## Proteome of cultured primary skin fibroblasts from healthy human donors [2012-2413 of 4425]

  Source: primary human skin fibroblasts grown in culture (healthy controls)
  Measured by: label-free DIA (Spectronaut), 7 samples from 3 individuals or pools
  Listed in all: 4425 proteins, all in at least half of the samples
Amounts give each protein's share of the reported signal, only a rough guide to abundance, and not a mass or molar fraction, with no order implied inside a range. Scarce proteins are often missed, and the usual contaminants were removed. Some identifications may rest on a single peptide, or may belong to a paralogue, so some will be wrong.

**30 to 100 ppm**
  ACAD11
  ACAP2
  ACBD5
  ACIN1
  ACO1
  ACOT13
  ACSL1
  ACY1
  ADI1
  ADSL
  AFG3L2
  AGPAT3
  AK4
  AKR1C2
  ALDH4A1
  ALG1
  ANKFY1
  ANKRD13A
  ANP32E
  AP1S2
  ARFGAP1
  ARHGAP18
  ARSA
  ASCC2
  ASPSCR1
  ATOX1
  ATP1B1
  ATP5IF1
  ATP6AP1
  ATP6V0A2
  ATXN2L
  B3GNT9
  B4GALT1
  BACC1
  BAZ1B
  BCAP29
  BCAT2
  BGN
  BIN1
  BLVRB
  BNIP1
  BOLA2
  BOP1
  BPNT2
  BRD9
  CAB39
  CAVIN2
  CBR3
  CBX5
  CCAR1
  CCDC47
  CCDC50
  CCDC80
  CD276
  CD55
  CDC42BPB
  CDK1
  CEP170
  CHCHD6
  CHLSN
  CHMP1B
  CHMP5
  CHP1
  CHTOP
  CISD1
  CLDN11
  CNEP1R1
  CNN3
  CNOT2
  CNRIP1
  COA6
  COASY
  COPS2
  COX20
  CPD
  CPQ
  CREB1
  CROCC
  CRYZL1
  CSK
  CST3
  CSTF1
  CSTF2
  CSTF3
  CTDNEP1
  CTNNA2
  CTSK
  CUL3
  CYP24A1
  DAPK3
  DBT
  DDAH1
  DDR2
  DDX50
  DEGS1
  DGKA
  DHCR7
  DHRS7B
  DLG1
  DLGAP4
  DNAJA1
  DPYD
  DR1
  DST
  DUT
  DYNLT1
  ECHDC1
  ECM1
  EFEMP2
  EGFR
  EIF2AK2
  EIF2B4
  EIF3M
  ELOC
  ELOVL5
  ELP1
  EMC8
  EML3
  ENAH
  EPS8
  ERBIN
  ERGIC3
  EXOC2
  EXOSC4
  EXOSC6
  FAHD1
  FAHD2A
  FAM98B
  FEN1
  FKBP7
  FNDC3B
  FNTA
  GALNT5
  GAPVD1
  GET4
  GGH
  GM2A
  GNB1
  GNPNAT1
  GOLM2
  GPR176
  GREM1
  GSDMD
  GSDME
  GTF2I
  GUK1
  HDGFL3
  HGFAC
  HGSNAT
  HS2ST1
  HSDL2
  HSF1
  HSPA13
  HSPBP1
  HTATSF1
  HTRA2
  IDE
  IDH3B
  IMP3
  IPO9
  IRGQ
  IRS2
  ITGA3
  ITPA
  KDSR
  KIF1B
  KPNA1
  KRAS
  KYAT3
  LAMB2
  LAMTOR1
  LAS1L
  LBR
  LCLAT1
  LGALS7
  LIN7C
  LPP
  LRRFIP1
  LRWD1
  LSM2
  LSM4
  LUC7L2
  LUM
  MACF1
  MACROD1
  MACROH2A2
  MAP1S
  MAPK9
  MARCHF5
  METTL13
  MMGT1
  MMUT
  MPDU1
  MRE11
  MRPL19
  MRPL22
  MRPL23
  MRPL37
  MRPL47
  MRPS11
  MRPS15
  MRPS22
  MRPS28
  MRPS33
  MT-ND2
  MT-ND4
  MT-ND5
  MTREX
  MTX2
  MVD
  MXRA7
  MYL6B
  MYLK
  MYO1E
  NAPG
  NDST1
  NDUFA11
  NDUFA6
  NDUFAF2
  NDUFB1
  NDUFB5
  NEMF
  NES
  NHLRC2
  NHP2
  NIF3L1
  NME2
  NME3
  NOC3L
  NOP10
  NPC2
  NPLOC4
  NR3C1
  NRBP1
  NRDC
  NSUN2
  NT5C2
  NUDCD1
  NUDCD2
  NUMBL
  NUP43
  OGFOD3
  OGT
  OPA1
  ORMDL3
  OSBP
  OSGEP
  PACS1
  PAWR
  PBDC1
  PBXIP1
  PCYT2
  PDE12
  PEF1
  PELO
  PFDN4
  PHLDB1
  PIH1D1
  PIN1
  PITPNA
  PITPNB
  PLCB3
  PNN
  PNPLA6
  PNPT1
  POLR2G
  POTEI
  PPCS
  PPIL3
  PPM1A
  PPM1G
  PPP6C
  PPT1
  PQBP1
  PRKAG1
  PRPF3
  PRPF40A
  PRPS2
  PRPSAP1
  PSME3
  PSMG1
  PTCD3
  PTGFRN
  PTPN23
  PTX3
  PVR
  RAB23
  RAB3B
  RAB3GAP1
  RAB8A
  RABAC1
  RALB
  RANBP2
  RAP1A
  RBM4
  REEP3
  RELA
  RETREG3
  RIPOR1
  RND3
  RPA2
  RPL26L1
  RPP30
  RPRD1B
  RPS6KA3
  RRP8
  RTRAF
  RUFY1
  SCAMP1
  SDC1
  SDCBP
  SEC16A
  SEC24A
  SEH1L
  SEL1L
  SEMA7A
  SF3B4
  SGPP1
  SH3KBP1
  SH3PXD2B
  SHOC2
  SHPRH
  SIL1
  SLC1A4
  SLC25A12
  SLC25A20
  SLC27A4
  SLC66A3
  SLC67A1
  SMARCB1
  SMARCD3
  SMC1A
  SMC2
  SMC4
  SNRNP70
  SNX2
  SON
  SPATS2L
  SPCS1
  SPRYD7
  SRSF4
  SRSF5
  STAT2
  STAT6
  STBD1
  STK24
  STK38
  STRIP1
  SYNC
  TAP2
  TBRG4
  TES
  TFAM
  THOP1
  THUMPD1
  TIMM13
  TM9SF2
  TMA7
  TMBIM6
  TMED1
  TMEM258
  TOM1
  TOMM34
  TOP2B
  TOR1B
  TPBG
  TRAPPC1
  TRIP13
  TRIP4
  TST
  TTC1
  TTLL12
  TUBG1
  TXLNB
  UACA
  UAP1
  UBE2A
  UBE2J1
  UBE3C
  UBE4B
  UBL4A
  UBR4
  UCHL3
  UCHL5
  UFD1
  UNC45A
  USP10
  USP7
  USP9X
  VBP1
  VPS35L
  WASHC5
  WDFY1
  WDR43
  WIPI1
  WIPI2
  XRN2
  YAP1
  YLPM1
  ZFR
  ZNRD2
  ZRANB2